**gad2 – Glutamate decarboxylase 2, Danio rerio**

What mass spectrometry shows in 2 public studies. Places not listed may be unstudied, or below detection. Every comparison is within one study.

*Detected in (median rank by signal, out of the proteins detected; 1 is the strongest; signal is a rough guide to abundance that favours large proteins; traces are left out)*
tectum and habenula	#290 of 720 (1 study)
medulla oblongata	#380 of 580 (1 study)
eye	#1200 of 2700 (1 study)